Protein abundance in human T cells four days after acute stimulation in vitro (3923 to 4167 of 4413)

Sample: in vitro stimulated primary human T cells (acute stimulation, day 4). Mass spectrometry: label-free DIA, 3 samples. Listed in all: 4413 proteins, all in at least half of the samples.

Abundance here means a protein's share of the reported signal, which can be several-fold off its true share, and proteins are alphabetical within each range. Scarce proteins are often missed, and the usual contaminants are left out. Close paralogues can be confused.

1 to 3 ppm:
• A1BG (Alpha-1B-glycoprotein) [P04217]
• ABCB6 (ATP-binding cassette sub-family B member 6) [Q9NP58]
• ABCB8 (Mitochondrial potassium channel ATP-binding subunit) [Q9NUT2]
• ACIN1 (Apoptotic chromatin condensation inducer in the nucleus) [Q9UKV3]
• ACP2 (Lysosomal acid phosphatase) [P11117]
• AGO1 (Protein argonaute-1) [Q9UL18]
• ALDH4A1 (Delta-1-pyrroline-5-carboxylate dehydrogenase, mitochondrial) [P30038]
• ANLN (Anillin) [Q9NQW6]
• ARG1 (Arginase-1) [P05089]
• ARPP19 (cAMP-regulated phosphoprotein 19) [P56211]
• ATP4A (Potassium-transporting ATPase alpha chain 1) [P20648]
• ATPAF2 (ATP synthase mitochondrial F1 complex assembly factor 2) [Q8N5M1]
• AURKB (Aurora kinase B) [Q96GD4]
• BAK1 (Bcl-2 homologous antagonist/killer) [Q16611]
• BECN1 (Beclin-1) [Q14457]
• BHMT (Betaine--homocysteine S-methyltransferase 1) [Q93088]
• BMP2K (BMP-2-inducible protein kinase) [Q9NSY1]
• BMS1 (Ribosome biogenesis protein BMS1 homolog) [Q14692]
• BRMS1 (Breast cancer metastasis-suppressor 1) [Q9HCU9]
• CAMK2G (Calcium/calmodulin-dependent protein kinase type II subunit gamma) [Q13555]
• CCP110 (Centriolar coiled-coil protein of 110 kDa) [O43303]
• CDK4 (Cyclin-dependent kinase 4) [P11802]
• CEP350 (Centrosome-associated protein 350) [Q5VT06]
• CLDND1 (Claudin domain-containing protein 1) [Q9NY35]
• CNOT10 (CCR4-NOT transcription complex subunit 10) [Q9H9A5]
• CNOT11 (CCR4-NOT transcription complex subunit 11) [Q9UKZ1]
• COG1 (Conserved oligomeric Golgi complex subunit 1) [Q8WTW3]
• COL1A2 (Collagen alpha-2(I) chain) [P08123]
• CREB1 (Cyclic AMP-responsive element-binding protein 1) [P16220]
• CTSA (Lysosomal protective protein) [P10619]
• CYP1B1 (Cytochrome P450 1B1) [Q16678]
• DCAF13 (DDB1- and CUL4-associated factor 13) [Q9NV06]
• DDX31 (ATP-dependent DNA helicase DDX31) [Q9H8H2]
• DENND10P1 (Putative DENN domain-containing protein 10 B) [Q6NSW5]
• DENND4C (DENN domain-containing protein 4C) [Q5VZ89]
• DPH1 (2-(3-amino-3-carboxypropyl)histidine synthase subunit 1) [Q9BZG8]
• DSCC1 (Sister chromatid cohesion protein DCC1) [Q9BVC3]
• ECE1 (Endothelin-converting enzyme 1) [P42892]
• ELP4 (Elongator complex protein 4) [Q96EB1]
• EMB (Embigin) [Q6PCB8]
• ENDOG (Endonuclease G, mitochondrial) [Q14249]
• ENY2 (Transcription and mRNA export factor ENY2) [Q9NPA8]
• EP300 (Histone acetyltransferase p300) [Q09472]
• ERC1 (ELKS/Rab6-interacting/CAST family member 1) [Q8IUD2]
• F11R (Junctional adhesion molecule A) [Q9Y624]
• FLI1 (Friend leukemia integration 1 transcription factor) [Q01543]
• FOXO1 (Forkhead box protein O1) [Q12778]
• GALK2 (N-acetylgalactosamine kinase) [Q01415]
• GAN (Gigaxonin) [Q9H2C0]
• GFM2 (Ribosome-releasing factor 2, mitochondrial) [Q969S9]
• GIMAP8 (GTPase IMAP family member 8) [Q8ND71]
• GLYR1 (Cytokine-like nuclear factor N-PAC) [Q49A26]
• GMEB1 (Glucocorticoid modulatory element-binding protein 1) [Q9Y692]
• GOLGA7 (Golgin subfamily A member 7) [Q7Z5G4]
• GSDME (Gasdermin-E) [O60443]
• HJURP (Holliday junction recognition protein) [Q8NCD3]
• HMCN1 (Hemicentin-1) [Q96RW7]
• INPP1 (Inositol polyphosphate 1-phosphatase) [P49441]
• INTS11 (Integrator complex subunit 11) [Q5TA45]
• IRF5 (Interferon regulatory factor 5) [Q13568]
• ISCU (Iron-sulfur cluster assembly enzyme ISCU) [Q9H1K1]
• ISOC2 (Isochorismatase domain-containing protein 2) [Q96AB3]
• KRAS (GTPase KRas) [P01116]
• KTI12 (Protein KTI12 homolog) [Q96EK9]
• LDHAL6A (L-lactate dehydrogenase A-like 6A) [Q6ZMR3]
• MAP3K2 (Mitogen-activated protein kinase kinase kinase 2) [Q9Y2U5]
• MEN1 (Menin) [O00255]
• METTL16 (RNA N(6)-adenosine-methyltransferase METTL16) [Q86W50]
• MFGE8 (Lactadherin) [Q08431]
• MFN2 (Mitofusin-2) [O95140]
• MICU2 (Calcium uptake protein 2, mitochondrial) [Q8IYU8]
• MKLN1 (Muskelin) [Q9UL63]
• MORC2 (ATPase MORC2) [Q9Y6X9]
• MORC3 (MORC family CW-type zinc finger protein 3) [Q14149]
• MPRIP (Myosin phosphatase Rho-interacting protein) [Q6WCQ1]
• MRPL28 (Large ribosomal subunit protein bL28m) [Q13084]
• MSTO1 (Protein misato homolog 1) [Q9BUK6]
• MTIF2 (Translation initiation factor IF-2, mitochondrial) [P46199]
• MTO1 (5-taurinomethyluridine-[tRNA] synthase subunit MTO1, mitochondrial) [Q9Y2Z2]
• MYH3 (Myosin-3) [P11055]
• NAGA (Alpha-N-acetylgalactosaminidase) [P17050]
• NCALD (Neurocalcin-delta) [P61601]
• NCOR2 (Nuclear receptor corepressor 2) [Q9Y618]
• NDUFS4 (NADH dehydrogenase [ubiquinone] iron-sulfur protein 4, mitochondrial) [O43181]
• NIPSNAP3A (Protein NipSnap homolog 3A) [Q9UFN0]
• ODR4 (Protein odr-4 homolog) [Q5SWX8]
• PAK1IP1 (p21-activated protein kinase-interacting protein 1) [Q9NWT1]
• PCCB (Propionyl-CoA carboxylase beta chain, mitochondrial) [P05166]
• PFKFB4 (6-phosphofructo-2-kinase/fructose-2,6-bisphosphatase 4) [Q16877]
• PGM2L1 (Glucose 1,6-bisphosphate synthase) [Q6PCE3]
• PGM3 (Phosphoacetylglucosamine mutase) [O95394]
• PI4K2B (Phosphatidylinositol 4-kinase type 2-beta) [Q8TCG2]
• PIK3CG (Phosphatidylinositol 4,5-bisphosphate 3-kinase catalytic subunit gamma isoform) [P48736]
• PITPNM1 (Membrane-associated phosphatidylinositol transfer protein 1) [O00562]
• PLCG2 (1-phosphatidylinositol 4,5-bisphosphate phosphodiesterase gamma-2) [P16885]
• PMM1 (Phosphomannomutase 1) [Q92871]
• POU2F1 (POU domain, class 2, transcription factor 1) [P14859]
• RAB1C (Putative Ras-related protein Rab-1C) [Q92928]
• RAB24 (Ras-related protein Rab-24) [Q969Q5]
• RAB4A (Ras-related protein Rab-4A) [P20338]
• RABGEF1 (Rab5 GDP/GTP exchange factor) [Q9UJ41]
• RAD18 (E3 ubiquitin-protein ligase RAD18) [Q9NS91]
• RAD51C (DNA repair protein RAD51 homolog 3) [O43502]
• RAD54L2 (Helicase ARIP4) [Q9Y4B4]
• RBM6 (RNA-binding protein 6) [P78332]
• RECQL5 (ATP-dependent DNA helicase Q5) [O94762]
• RFX5 (DNA-binding protein RFX5) [P48382]
• RIGI (Antiviral innate immune response receptor RIG-I) [O95786]
• RNASEH1 (Ribonuclease H1) [O60930]
• RNF167 (E3 ubiquitin-protein ligase RNF167) [Q9H6Y7]
• RPP40 (Ribonuclease P protein subunit p40) [O75818]
• RRN3 (RNA polymerase I-specific transcription initiation factor RRN3) [Q9NYV6]
• SEC14L1 (SEC14-like protein 1) [Q92503]
• SLC19A1 (Reduced folate transporter) [P41440]
• SMARCA4 (SWI/SNF-related matrix-associated actin-dependent regulator of chromatin subfamily A member 4) [P51532]
• SMC5 (Structural maintenance of chromosomes protein 5) [Q8IY18]
• SMG8 (Nonsense-mediated mRNA decay factor SMG8) [Q8ND04]
• SNX9 (Sorting nexin-9) [Q9Y5X1]
• SPG7 (Mitochondrial inner membrane m-AAA protease component paraplegin) [Q9UQ90]
• STAM2 (Signal transducing adapter molecule 2) [O75886]
• STRN4 (Striatin-4) [Q9NRL3]
• SURF6 (Surfeit locus protein 6) [O75683]
• TBC1D17 (TBC1 domain family member 17) [Q9HA65]
• TCEAL4 (Transcription elongation factor A protein-like 4) [Q96EI5]
• TDRKH (Tudor and KH domain-containing protein) [Q9Y2W6]
• TFDP1 (Transcription factor Dp-1) [Q14186]
• TGOLN2 (Trans-Golgi network integral membrane protein 2) [O43493]
• TIMM29 (Mitochondrial import inner membrane translocase subunit Tim29) [Q9BSF4]
• TNFAIP3 (Tumor necrosis factor alpha-induced protein 3) [P21580]
• TNFAIP8L2 (Tumor necrosis factor alpha-induced protein 8-like protein 2) [Q6P589]
• TRIM26 (Tripartite motif-containing protein 26) [Q12899]
• TSEN34 (tRNA-splicing endonuclease subunit Sen34) [Q9BSV6]
• TUBGCP4 (Gamma-tubulin complex component 4) [Q9UGJ1]
• TUBGCP6 (Gamma-tubulin complex component 6) [Q96RT7]
• UTP18 (U3 small nucleolar RNA-associated protein 18 homolog) [Q9Y5J1]
• VPS33A (Vacuolar protein sorting-associated protein 33A) [Q96AX1]
• VPS52 (Vacuolar protein sorting-associated protein 52 homolog) [Q8N1B4]
• WDR70 (WD repeat-containing protein 70) [Q9NW82]
• YTHDF1 (YTH domain-containing family protein 1) [Q9BYJ9]
• ZC3H18 (Zinc finger CCCH domain-containing protein 18) [Q86VM9]

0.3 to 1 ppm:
• ACTR10 (Actin-related protein 10) [Q9NZ32]
• ACTR5 (Actin-related protein 5) [Q9H9F9]
• ADAM9 (Disintegrin and metalloproteinase domain-containing protein 9) [Q13443]
• AGPAT1 (1-acyl-sn-glycerol-3-phosphate acyltransferase alpha) [Q99943]
• AKAP1 (A-kinase anchor protein 1, mitochondrial) [Q92667]
• AP4E1 (AP-4 complex subunit epsilon-1) [Q9UPM8]
• ATP6AP1 (V-type proton ATPase subunit S1) [Q15904]
• BUB1 (Mitotic checkpoint serine/threonine-protein kinase BUB1) [O43683]
• C8orf82 (UPF0598 protein C8orf82) [Q6P1X6]
• CCDC97 (Coiled-coil domain-containing protein 97) [Q96F63]
• CD83 (CD83 antigen) [Q01151]
• CISH (Cytokine-inducible SH2-containing protein) [Q9NSE2]
• CKB (Creatine kinase B-type) [P12277]
• CLASRP (CLK4-associating serine/arginine rich protein) [Q8N2M8]
• CNOT4 (CCR4-NOT transcription complex subunit 4) [O95628]
• DAPP1 (Dual adapter for phosphotyrosine and 3-phosphotyrosine and 3-phosphoinositide) [Q9UN19]
• DCP1B (mRNA-decapping enzyme 1B) [Q8IZD4]
• DCUN1D4 (DCN1-like protein 4) [Q92564]
• DDX28 (Probable ATP-dependent RNA helicase DDX28) [Q9NUL7]
• DGKE (Diacylglycerol kinase epsilon) [P52429]
• DMAP1 (DNA methyltransferase 1-associated protein 1) [Q9NPF5]
• DOCK9 (Dedicator of cytokinesis protein 9) [Q9BZ29]
• DYNLL2 (Dynein light chain 2, cytoplasmic) [Q96FJ2]
• EHD3 (EH domain-containing protein 3) [Q9NZN3]
• ENG (Endoglin) [P17813]
• EXOC5 (Exocyst complex component 5) [O00471]
• FADD (FAS-associated death domain protein) [Q13158]
• FMR1 (Fragile X messenger ribonucleoprotein 1) [Q06787]
• FYCO1 (FYVE and coiled-coil domain-containing protein 1) [Q9BQS8]
• GALNT7 (N-acetylgalactosaminyltransferase 7) [Q86SF2]
• GINS4 (DNA replication complex GINS protein SLD5) [Q9BRT9]
• GOLM2 (Protein GOLM2) [Q6P4E1]
• GPATCH11 (G patch domain-containing protein 11) [Q8N954]
• GRAP (GRB2-related adapter protein) [Q13588]
• GTF2H1 (General transcription factor IIH subunit 1) [P32780]
• GTPBP10 (GTP-binding protein 10) [A4D1E9]
• HSP90AA2P (Heat shock protein HSP 90-alpha A2) [Q14568]
• ICAM2 (Intercellular adhesion molecule 2) [P13598]
• IKBKE (Inhibitor of nuclear factor kappa-B kinase subunit epsilon) [Q14164]
• IL2RB (Interleukin-2 receptor subunit beta) [P14784]
• INTS6 (Integrator complex subunit 6) [Q9UL03]
• ITPKB (Inositol-trisphosphate 3-kinase B) [P27987]
• ITPR2 (Inositol 1,4,5-trisphosphate-gated calcium channel ITPR2) [Q14571]
• KIAA1143 (Uncharacterized protein KIAA1143) [Q96AT1]
• KIF5C (Kinesin heavy chain isoform 5C) [O60282]
• LRRC8A (Volume-regulated anion channel subunit LRRC8A) [Q8IWT6]
• LUZP1 (Leucine zipper protein 1) [Q86V48]
• LZIC (Protein LZIC) [Q8WZA0]
• MASTL (Serine/threonine-protein kinase greatwall) [Q96GX5]
• MBP (Myelin basic protein) [P02686]
• MCAM (Cell surface glycoprotein MUC18) [P43121]
• MECR (Enoyl-[acyl-carrier-protein] reductase, mitochondrial) [Q9BV79]
• MGMT (Methylated-DNA--protein-cysteine methyltransferase) [P16455]
• MINK1 (Misshapen-like kinase 1) [Q8N4C8]
• MINPP1 (Multiple inositol polyphosphate phosphatase 1) [Q9UNW1]
• NDUFA5 (NADH dehydrogenase [ubiquinone] 1 alpha subcomplex subunit 5) [Q16718]
• NFX1 (Transcriptional repressor NF-X1) [Q12986]
• NMNAT1 (Nicotinamide/nicotinic acid mononucleotide adenylyltransferase 1) [Q9HAN9]
• NOC3L (Nucleolar complex protein 3 homolog) [Q8WTT2]
• NOTCH1 (Neurogenic locus notch homolog protein 1) [P46531]
• NPEPPSL1 (Puromycin-sensitive aminopeptidase-like protein) [A6NEC2]
• NUP62 (Nuclear pore glycoprotein p62) [P37198]
• OXNAD1 (Oxidoreductase NAD-binding domain-containing protein 1) [Q96HP4]
• P2RX4 (P2X purinoceptor 4) [Q99571]
• PCIF1 (mRNA (2'-O-methyladenosine-N(6)-)-methyltransferase) [Q9H4Z3]
• PDCD2 (Programmed cell death protein 2) [Q16342]
• PDE3B (cGMP-inhibited 3',5'-cyclic phosphodiesterase 3B) [Q13370]
• PIGU (GPI-anchor transamidase component PIGU) [Q9H490]
• PIH1D1 (PIH1 domain-containing protein 1) [Q9NWS0]
• PKP1 (Plakophilin-1) [Q13835]
• PPP4R3B (Serine/threonine-protein phosphatase 4 regulatory subunit 3B) [Q5MIZ7]
• PRMT6 (Protein arginine N-methyltransferase 6) [Q96LA8]
• PSIP1 (PC4 and SFRS1-interacting protein) [O75475]
• PTPRK (Receptor-type tyrosine-protein phosphatase kappa) [Q15262]
• RAB2B (Ras-related protein Rab-2B) [Q8WUD1]
• RABGAP1L (Rab GTPase-activating protein 1-like) [Q5R372]
• RBM5 (RNA-binding protein 5) [P52756]
• RBMS1 (RNA-binding motif, single-stranded-interacting protein 1) [P29558]
• RMC1 (Regulator of MON1-CCZ1 complex) [Q96DM3]
• RNF7 (RING-box protein 2) [Q9UBF6]
• RPAP2 (Putative RNA polymerase II subunit B1 CTD phosphatase RPAP2) [Q8IXW5]
• RPTOR (Regulatory-associated protein of mTOR) [Q8N122]
• SARAF (Store-operated calcium entry-associated regulatory factor) [Q96BY9]
• SGF29 (SAGA-associated factor 29) [Q96ES7]
• SH2D4A (SH2 domain-containing protein 4A) [Q9H788]
• SHC1 (SHC-transforming protein 1) [P29353]
• SLC5A6 (Sodium-dependent multivitamin transporter) [Q9Y289]
• SMARCAL1 (SWI/SNF-related matrix-associated actin-dependent regulator of chromatin subfamily A-like protein 1) [Q9NZC9]
• STAM (Signal transducing adapter molecule 1) [Q92783]
• TASOR (Protein TASOR) [Q9UK61]
• TIMMDC1 (Complex I assembly factor TIMMDC1, mitochondrial) [Q9NPL8]
• TMED1 (Transmembrane emp24 domain-containing protein 1) [Q13445]
• TPD52 (Tumor protein D52) [P55327]
• TRIM4 (E3 ubiquitin-protein ligase TRIM4) [Q9C037]
• TYW1B (S-adenosyl-L-methionine-dependent tRNA 4-demethylwyosine synthase TYW1B) [Q6NUM6]
• UBXN6 (UBX domain-containing protein 6) [Q9BZV1]
• UIMC1 (BRCA1-A complex subunit RAP80) [Q96RL1]
• URI1 (Unconventional prefoldin RPB5 interactor 1) [O94763]
• UTP15 (U3 small nucleolar RNA-associated protein 15 homolog) [Q8TED0]
• UTP4 (U3 small nucleolar RNA-associated protein 4 homolog) [Q969X6]
• VAT1 (Synaptic vesicle membrane protein VAT-1 homolog) [Q99536]
• WASH6P (WAS protein family homolog 6) [Q9NQA3]
• XIRP1 (Xin actin-binding repeat-containing protein 1) [Q702N8]
• ZC3HAV1L (Zinc finger CCCH-type antiviral protein 1-like) [Q96H79]
• ZMYM2 (Zinc finger MYM-type protein 2) [Q9UBW7]